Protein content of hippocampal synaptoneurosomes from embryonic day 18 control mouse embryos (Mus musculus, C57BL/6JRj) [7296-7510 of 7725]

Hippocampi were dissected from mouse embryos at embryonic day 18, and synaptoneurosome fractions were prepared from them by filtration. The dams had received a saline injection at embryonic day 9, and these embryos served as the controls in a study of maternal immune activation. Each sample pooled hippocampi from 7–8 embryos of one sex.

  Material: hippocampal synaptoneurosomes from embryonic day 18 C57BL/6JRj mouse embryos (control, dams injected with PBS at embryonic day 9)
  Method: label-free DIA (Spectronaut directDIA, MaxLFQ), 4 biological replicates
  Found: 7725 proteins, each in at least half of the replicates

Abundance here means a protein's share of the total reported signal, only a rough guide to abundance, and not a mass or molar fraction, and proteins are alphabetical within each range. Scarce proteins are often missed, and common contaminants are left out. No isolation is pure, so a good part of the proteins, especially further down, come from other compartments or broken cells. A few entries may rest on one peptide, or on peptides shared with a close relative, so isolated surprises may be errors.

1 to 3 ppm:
  ATP-dependent translocase ABCB1 (Abcb1a) [P21447] — known location: cell membrane and apical cell membrane
  ABC-type oligopeptide transporter ABCB9 (Abcb9) [Q9JJ59] — known location: lysosome
  ATP-binding cassette sub-family C member 10 (Abcc10) [Q8R4P9] — known location: cell membrane and basolateral cell membrane
  ATP-binding cassette sub-family C member 4 (Abcc4) [E9Q236] — known location: basolateral cell membrane and apical cell membrane
  Disintegrin and metalloproteinase domain-containing protein 15 (Adam15) [O88839] — known location: endomembrane system and cell junction
  A disintegrin and metalloproteinase with thrombospondin motifs 1 (Adamts1) [P97857] — known location: secreted and extracellular space
  Centrosome-associated protein ALMS1 (Alms1) [Q8K4E0] — known location: cytoplasm and cytoskeleton
  Activating molecule in BECN1-regulated autophagy protein 1 (Ambra1) [A2AH22] — known location: endoplasmic reticulum and cytoplasm
  Ankyrin-1 (Ank1) [Q02357] — known location: cytoplasm and cytoskeleton
  AP-4 complex subunit sigma-1 (Ap4s1) [Q9WVL1] — known location: Golgi
  Aprataxin and PNK-like factor (Aplf) [Q9D842] — known location: nucleus and chromosome
  Rho guanine nucleotide exchange factor 10 (Arhgef10) [Q8C033]
  Protein ARK2N (Ark2n) [Q8BH50] — known location: nucleus
  Sodium/potassium-transporting ATPase subunit alpha-4 (Atp1a4) [Q9WV27] — known location: cell membrane
  Bcl-2-like protein 2 (Bcl2l2) [P70345] — known location: mitochondrion
  Bone morphogenetic protein 7 (Bmp7) [P23359] — known location: secreted
  BTB/POZ domain-containing protein 10 (Btbd10) [Q80X66] — known location: nucleus and cytoplasm
  Coiled-coil domain-containing protein 85B (Ccdc85b) [Q6PDY0] — known location: nucleus and cytoplasm
  Cyclin-K (Ccnk) [O88874] — known location: nucleus
  Serine-rich coiled-coil domain-containing protein 2 (Ccser2) [Q3UHI0] — known location: cytoplasm and cytoskeleton
  Mitochondrial tRNA methylthiotransferase CDK5RAP1 (Cdk5rap1) [Q8BTW8] — known location: mitochondrion
  Centrosome-associated protein 350 (Cep350) [E9Q309] — known location: cytoplasm and cytoskeleton
  Centrosomal protein of 68 kDa (Cep68) [Q8C0D9] — known location: cytoplasm and cytoskeleton
  Cilia- and flagella-associated protein 410 (Cfap410) [Q8C6G1] — known location: cell projection and cilium
  Choline dehydrogenase, mitochondrial (Chdh) [Q8BJ64] — known location: mitochondrion
  Beta-chimaerin (Chn2) [Q80XD1] — known location: membrane
  Neuronal acetylcholine receptor subunit beta-2 (Chrnb2) [Q9ERK7] — known location: synaptic cell membrane and cell membrane
  Chromosome transmission fidelity protein 18 homolog (Chtf18) [Q8BIW9] — known location: nucleus
  CCR4-NOT transcription complex subunit 6-like (Cnot6l) [Q8VEG6] — known location: cytoplasm and nucleus
  Copine-7 (Cpne7) [Q0VE82] — known location: cytoplasm and nucleus
  Protein CREG1 (Creg1) [O88668] — known location: secreted
  CWF19-like protein 2 (Cwf19l2) [Q8BG79]
  CX3C chemokine receptor 1 (Cx3cr1) [Q9Z0D9] — known location: cell membrane
  DCN1-like protein 4 (Dcun1d4) [Q8CCA0] — known location: nucleus
  ATP-dependent RNA helicase DDX50 (Ddx50) [Q99MJ9] — known location: nucleus and nucleolus
  Desmin (Des) [P31001] — known location: cytoplasm and myofibril
  Probable ATP-dependent RNA helicase DHX34 (Dhx34) [Q9DBV3]
  Protein dispatched homolog 3 (Disp3) [A3KFU9] — known location: endoplasmic reticulum and nucleus
  2-(3-amino-3-carboxypropyl)histidine synthase subunit 1 (Dph1) [Q5NCQ5] — known location: nucleus and cytoplasm
  Dystrobrevin beta (Dtnb) [O70585] — known location: cytoplasm and postsynaptic density
  Dynein light chain Tctex-type 3 (Dynlt3) [P56387] — known location: nucleus and cytoplasm
  Enoyl-CoA hydratase domain-containing protein 2, mitochondrial (Echdc2) [Q3TLP5] — known location: mitochondrion
  Erythroid differentiation-related factor 1 (Edrf1) [Q6GQV7] — known location: nucleus
  Interferon-induced, double-stranded RNA-activated protein kinase (Eif2ak2) [Q03963] — known location: cytoplasm and nucleus
  Eukaryotic translation initiation factor 4E-binding protein 1 (Eif4ebp1) [Q60876] — known location: cytoplasm and nucleus
  Bis(5'-adenosyl)-triphosphatase enpp4 (Enpp4) [Q8BTJ4] — known location: cell membrane
  F-box only protein 9 (Fbxo9) [Q8BK06] — known location: cytoplasm
  Fermitin family homolog 3 (Fermt3) [Q8K1B8] — known location: cell projection and podosome
  Fez family zinc finger protein 2 (Fezf2) [Q9ESP5] — known location: nucleus
  Bis(5'-adenosyl)-triphosphatase (Fhit) [O89106] — known location: cytoplasm and nucleus
  FH1/FH2 domain-containing protein 3 (Fhod3) [Q76LL6] — known location: cytoplasm and cytoskeleton
  Forkhead box protein J3 (Foxj3) [Q8BUR3] — known location: nucleus
  Follistatin (Fst) [P47931] — known location: secreted and nucleus
  Plasma alpha-L-fucosidase (Fuca2) [Q99KR8] — known location: secreted
  Growth/differentiation factor 11 (Gdf11) [Q9Z1W4] — known location: secreted
  Metabotropic glutamate receptor 4 (Grm4) [Q68EF4] — known location: cell membrane
  Putative GTP-binding protein 6 (Gtpbp6) [Q3U6U5]
  Huntingtin-associated protein 1 (Hap1) [O35668] — known location: cytoplasm and presynapse
  Protein-cysteine N-palmitoyltransferase HHAT (Hhat) [Q8BMT9] — known location: endoplasmic reticulum and Golgi
  Biotin--protein ligase (Hlcs) [Q920N2] — known location: cytoplasm and mitochondrion
  SWI/SNF-related matrix-associated actin-dependent regulator of chromatin subfamily E member 1-related (Hmg20b) [Q9Z104] — known location: nucleus and chromosome
  Heat shock 70 kDa protein 1-like (Hspa1l) [P16627]
  Intraflagellar transport protein 46 homolog (Ift46) [Q9DB07] — known location: cytoplasm and cytoskeleton
  Protein turtle homolog B (Igsf9b) [E9PZ19] — known location: cell membrane and postsynaptic cell membrane
  SOSS complex subunit C (Inip) [Q3TXT3] — known location: nucleus
  Integrator complex subunit 12 (Ints12) [Q9D168] — known location: nucleus
  Integrin beta-2 (Itgb2) [P11835] — known location: cell membrane and membrane raft
  Integrin beta-like protein 1 (Itgbl1) [Q8VDV0] — known location: secreted
  Intersectin-2 (Itsn2) [Q9Z0R6] — known location: cytoplasm
  Kelch repeat and BTB domain-containing protein 4 (Kbtbd4) [Q8R179]
  Potassium voltage-gated channel subfamily A member 3 (Kcna3) [P16390] — known location: cell membrane
  Lysine-specific demethylase 6A (Kdm6a) [O70546] — known location: nucleus
  Kinesin-like protein KIF2C (Kif2c) [Q922S8] — known location: cytoplasm and cytoskeleton
  Kelch-like protein 8 (Klhl8) [P59280]
  Histone-lysine N-methyltransferase 2C (Kmt2c) [Q8BRH4] — known location: nucleus
  Protein KRI1 homolog (Kri1) [Q8VDQ9]
  LIM domain-binding protein 1 (Ldb1) [P70662] — known location: nucleus
  Phosphatidate phosphatase LPIN1 (Lpin1) [Q91ZP3] — known location: mitochondrion and cytoplasm
  Phosphatidate phosphatase LPIN2 (Lpin2) [Q99PI5] — known location: nucleus and cytoplasm
  Leucine-rich repeat-containing protein 14 (Lrrc14) [Q8VC16] — known location: cytoplasm
  U6 snRNA-associated Sm-like protein LSm5 (Lsm5) [P62322] — known location: nucleus
  Ly6/PLAUR domain-containing protein 6B (Lypd6b) [Q9D7F2] — known location: cell membrane
  Leucine zipper putative tumor suppressor 3 (Lzts3) [A2AHG0] — known location: synapse and postsynaptic density
  Dual specificity mitogen-activated protein kinase kinase 3 (Map2k3) [O09110]
  Mitogen-activated protein kinase kinase kinase 5 (Map3k5) [O35099] — known location: cytoplasm and endoplasmic reticulum
  Protein Mdm4 (Mdm4) [O35618] — known location: nucleus
  Mediator of RNA polymerase II transcription subunit 13 (Med13) [Q5SWW4] — known location: nucleus
  Mediator of RNA polymerase II transcription subunit 31 (Med31) [Q9CXU1] — known location: nucleus
  Beta-1,4-mannosyl-glycoprotein 4-beta-N-acetylglucosaminyltransferase (Mgat3) [Q10470] — known location: Golgi
  DNA mismatch repair protein Mlh1 (Mlh1) [Q9JK91] — known location: nucleus and chromosome
  DNA-3-methyladenine glycosylase (Mpg) [Q04841] — known location: cytoplasm and mitochondrion
  Large ribosomal subunit protein mL52 (Mrpl52) [Q9D0Y8] — known location: mitochondrion
  Metallothionein-1 (Mt1) [P02802]
  N-alpha-acetyltransferase 40 (Naa40) [Q8VE10] — known location: cytoplasm and nucleus
  Nucleolar protein 10 (Nol10) [Q5RJG1] — known location: nucleus and nucleolus
  Nuclear receptor subfamily 4 group A member 3 (Nr4a3) [Q9QZB6] — known location: nucleus
  Histone-lysine N-methyltransferase NSD2 (Nsd2) [Q8BVE8] — known location: nucleus and chromosome
  Cancer-related nucleoside-triphosphatase homolog (Ntpcr) [Q9CQA9]
  Nuclear ubiquitous casein and cyclin-dependent kinase substrate 1 (Nucks1) [Q80XU3] — known location: nucleus and chromosome
  Nucleoporin NUP188 (Nup188) [Q6ZQH8] — known location: nucleus and nuclear pore complex
  Protein NYNRIN (Nynrin) [Q5DTZ0] — known location: membrane
  Opioid growth factor receptor-like protein 1 (Ogfrl1) [Q8VE52]
  Mu-type opioid receptor (Oprm1) [P42866] — known location: cell membrane and cell projection
  Otoferlin (Otof) [Q9ESF1] — known location: cytoplasmic vesicle and secretory vesicle
  Prolyl 3-hydroxylase 3 (P3h3) [Q8CG70] — known location: endoplasmic reticulum
  Platelet-activating factor acetylhydrolase 2, cytoplasmic (Pafah2) [Q8VDG7] — known location: cytoplasm and membrane
  Polyadenylate-binding protein-interacting protein 2B (Paip2b) [Q91W45]
  GPI-specific phospholipase A2-like PGAP3 (Pgap3) [A2A559] — known location: Golgi
  Protein PHTF1 (Phtf1) [Q9QZ09] — known location: endoplasmic reticulum and Golgi
  PI-PLC X domain-containing protein 3 (Plcxd3) [Q8BLJ3] — known location: cytoplasm
  Phospholipase D1 (Pld1) [Q9Z280] — known location: cytoplasm and perinuclear region
  Pleckstrin homology domain-containing family A member 1 (Plekha1) [Q8BUL6] — known location: cytoplasm and cell membrane
  Serine/threonine-protein kinase PLK1 (Plk1) [Q07832] — known location: nucleus and chromosome
  Arginine/serine-rich protein PNISR (Pnisr) [A2AJT4] — known location: nucleus
  Protein POF1B (Pof1b) [Q8K4L4] — known location: cell junction and tight junction
  DNA polymerase epsilon catalytic subunit A (Pole) [Q9WVF7] — known location: nucleus
  Uncharacterized protein KIAA0825 homolog (Q3UPC7)
  Putative RNA-binding protein 15B (Rbm15b) [Q6PHZ5] — known location: nucleus and nucleoplasm
  Receptor expression-enhancing protein 6 (Reep6) [Q9JM62] — known location: endoplasmic reticulum and cytoplasmic vesicle
  Rho-related GTP-binding protein RhoU (Rhou) [Q9EQT3] — known location: cell membrane and Golgi
  Guanine nucleotide exchange factor subunit RIC1 (Ric1) [Q69ZJ7] — known location: cytoplasm and cytosol
  Telomere-associated protein RIF1 (Rif1) [Q6PR54] — known location: nucleus and chromosome
  Ribonuclease H2 subunit A (Rnaseh2a) [Q9CWY8] — known location: nucleus
  E3 ubiquitin-protein ligase RNF149 (Rnf149) [Q3U2C5] — known location: membrane
  E3 ubiquitin-protein ligase RNF213 (Rnf213) [E9Q555] — known location: cytoplasm and cytosol
  RPA-interacting protein (Rpain) [Q9CWY9] — known location: nucleus
  Protein S100-A11 (S100a11) [P50543] — known location: cytoplasm and nucleus
  Methanethiol oxidase (Selenbp1/Selenbp2) [P17563] — known location: nucleus and cytoplasm
  Sentrin-specific protease 1 (Senp1) [P59110] — known location: nucleus and cytoplasm
  SET-binding protein (Setbp1) [Q9Z180] — known location: nucleus
  Small G protein signaling modulator 1 (Sgsm1) [Q8BPQ7] — known location: Golgi and cytoplasm
  SH3 domain-binding glutamic acid-rich-like protein 2 (Sh3bgrl2) [Q8BG73] — known location: nucleus
  Src-like-adapter (Sla) [Q60898] — known location: cytoplasm and endosome
  Organic anion transporter 3 (Slc22a8) [O88909] — known location: basolateral cell membrane
  Solute carrier family 35 member C2 (Slc35c2) [Q8VCX2] — known location: Golgi and endoplasmic reticulum
  Single-strand selective monofunctional uracil DNA glycosylase (Smug1) [Q6P5C5] — known location: nucleus
  E3 ubiquitin-protein ligase SMURF2 (Smurf2) [A2A5Z6] — known location: nucleus and cytoplasm
  Sorting nexin-24 (Snx24) [Q9CRB0] — known location: cytoplasmic vesicle membrane
  Sorting nexin-32 (Snx32) [Q80ZJ7]
  Sorting nexin-7 (Snx7) [Q9CY18] — known location: early endosome membrane
  Sorting nexin-8 (Snx8) [Q8CFD4] — known location: early endosome membrane
  Shadow of prion protein (Sprn) [Q8BWU1] — known location: cell membrane
  Serum response factor-binding protein 1 (Srfbp1) [Q9CZ91] — known location: cytoplasm and perinuclear region
  Protein phosphatase Slingshot homolog 1 (Ssh1) [Q76I79] — known location: cytoplasm and cytoskeleton
  Syntaxin-binding protein 4 (Stxbp4) [Q9WV89] — known location: cytoplasm
  Synaptopodin (Synpo) [Q8CC35] — known location: cytoplasm and cytoskeleton
  TBC1 domain family member 1 (Tbc1d1) [Q60949] — known location: nucleus
  Transcription factor 12 (Tcf12) [Q61286] — known location: nucleus
  Protransforming growth factor alpha (Tgfa) [P48030] — known location: secreted and extracellular space
  TNFAIP3-interacting protein 2 (Tnip2) [Q99JG7] — known location: cytoplasm
  DNA topoisomerase 2-binding protein 1 (Topbp1) [Q6ZQF0] — known location: nucleus and chromosome
  E3 ubiquitin-protein ligase TRIM56 (Trim56) [Q80VI1] — known location: cytoplasm
  tRNA dimethylallyltransferase (Trit1) [Q80UN9] — known location: mitochondrion and cytoplasm
  Short transient receptor potential channel 5 (Trpc5) [Q9QX29] — known location: cell membrane
  Thioredoxin, mitochondrial (Txn2) [P97493] — known location: mitochondrion
  Thymidylate synthase (Tyms) [P07607] — known location: nucleus and cytoplasm
  Ubiquitin-associated domain-containing protein 1 (Ubac1) [Q8VDI7] — known location: cytoplasm
  Ubiquitin carboxyl-terminal hydrolase 38 (Usp38) [Q8BW70] — known location: cytoplasm and nucleus
  Ubiquitin carboxyl-terminal hydrolase 43 (Usp43) [Q8BUM9]
  Protein N-lysine methyltransferase METTL21D (Vcpkmt) [Q8C436] — known location: cytoplasm
  Vacuolar protein sorting-associated protein 37C (Vps37c) [Q8R105] — known location: late endosome membrane
  WD repeat-containing protein 3 (Wdr3) [Q8BHB4] — known location: nucleus and nucleolus
  Protein Wnt-5b (Wnt5b) [P22726] — known location: secreted and extracellular space
  Xylosyltransferase 2 (Xylt2) [Q9EPL0] — known location: Golgi and secreted
  YLP motif-containing protein 1 (Ylpm1) [Q9R0I7] — known location: nucleus
  Zinc finger protein 60 (Zfp60) [P16374] — known location: nucleus
  Zinc finger protein ZFPM2 (Zfpm2) [Q8CCH7] — known location: nucleus
  Zinc finger protein OZF (Znf146) [Q8BQN6] — known location: nucleus
  Zinc finger protein 330 (Znf330) [Q922H9] — known location: nucleus and nucleolus
  Zinc finger protein 382 (Znf382) [B2RXC5] — known location: nucleus
  Zinc finger protein 609 (Znf609) [Q8BZ47] — known location: nucleus
  Zinc finger and SCAN domain-containing protein 21 (Zscan21) [Q07231] — known location: nucleus

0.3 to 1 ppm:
  Costars family protein ABRACL (Abracl) [Q4KML4]
  Alpha-hemoglobin-stabilizing protein (Ahsp) [Q9CY02] — known location: cytoplasm
  Apolipoprotein B-100 (Apob) [E9Q414] — known location: cytoplasm and secreted
  Rho guanine nucleotide exchange factor 6 (Arhgef6) [Q8K4I3] — known location: cell projection and lamellipodium
  Homeobox protein ARX (Arx) [O35085] — known location: nucleus
  RecQ-like DNA helicase BLM (Blm) [O88700] — known location: nucleus
  Cyclin-dependent kinase 12 (Cdk12) [Q14AX6] — known location: nucleus
  Centrosome-associated protein CEP250 (Cep250) [Q60952] — known location: cytoplasm and perinuclear region
  Centrosomal protein of 44 kDa (Cep44) [Q5HZK1] — known location: cytoplasm and cytoskeleton
  Carbohydrate sulfotransferase 12 (Chst12) [Q99LL3] — known location: Golgi
  Deoxycytidylate deaminase (Dctd) [Q8K2D6]
  ATP-dependent RNA helicase DHX8 (Dhx8) [A2A4P0] — known location: nucleus
  Dedicator of cytokinesis protein 8 (Dock8) [Q8C147] — known location: cytoplasm and cell membrane
  L-fucose kinase (Fcsk) [Q7TMC8]
  FGFR1 oncogene partner 2 homolog (Fgfr1op2) [Q9CRA9] — known location: cytoplasm
  G-patch domain and KOW motifs-containing protein (Gpkow) [Q56A08] — known location: nucleus
  Inverted formin-2 (Inf2) [Q0GNC1] — known location: cytoplasm and perinuclear region
  MOB kinase activator 2 (Mob2) [Q8VI63] — known location: nucleus and cytoplasm
  Kinetochore protein NDC80 homolog (Ndc80) [Q9D0F1] — known location: nucleus and chromosome
  Nuclear exosome regulator NRDE2 (Nrde2) [Q80XC6] — known location: nucleus and nucleolus
  Pre-B-cell leukemia transcription factor 1 (Pbx1) [P41778] — known location: nucleus
  Calmodulin regulator protein PCP4 (Pcp4) [P63054]
  Protein RRP5 homolog (Pdcd11) [Q6NS46] — known location: nucleus and nucleolus
  Dual specificity calcium/calmodulin-dependent 3',5'-cyclic nucleotide phosphodiesterase 1C (Pde1c) [Q64338] — known location: lysosome
  Histone lysine demethylase PHF8 (Phf8) [Q80TJ7] — known location: nucleus and nucleolus
  Protein phosphatase Mn(2+)-dependent 1K (Ppm1k) [Q8BXN7] — known location: mitochondrion
  Serine/threonine-protein phosphatase 4 regulatory subunit 4 (Ppp4r4) [Q8C0Y0] — known location: cytoplasm
  Protein kinase C gamma type (Prkcg) [P63318] — known location: cytoplasm and perinuclear region
  E3 ubiquitin-protein ligase RBBP6 (Rbbp6) [P97868] — known location: nucleus and nucleolus
  RNA-binding protein 15 (Rbm15) [Q0VBL3] — known location: nucleus and nucleoplasm
  RNA-binding motif protein, X-linked 2 (Rbmx2) [Q8R0F5] — known location: nucleus
  Ribosomal RNA processing protein 1 homolog B (Rrp1b) [Q91YK2] — known location: nucleus and nucleolus
  Na(+)/citrate cotransporter (Slc13a5) [Q67BT3] — known location: cell membrane
  Monocarboxylate transporter 10 (Slc16a10) [Q3U9N9] — known location: cell membrane and basolateral cell membrane
  Large neutral amino acids transporter small subunit 4 (Slc43a2) [Q8CGA3] — known location: cell membrane and basolateral cell membrane
  Transcription factor SOX-4 (Sox4) [Q06831] — known location: nucleus
  Synaptic vesicle glycoprotein 2C (Sv2c) [Q69ZS6] — known location: cytoplasmic vesicle and secretory vesicle
  Synaptonemal complex protein 1 (Sycp1) [Q62209] — known location: nucleus and chromosome
  Serine/threonine-protein kinase tousled-like 2 (Tlk2) [O55047] — known location: nucleus and nucleoplasm
  Winged helix repair factor 1 (Whr1) [Q9JHN8] — known location: nucleus
  Carbohydrate deacetylase (Ydjc) [Q14BV6]
  Palmitoyltransferase ZDHHC7 (Zdhhc7) [Q91WU6] — known location: Golgi
  Zinc finger protein 431 (Znf431) [E9QAG8] — known location: nucleus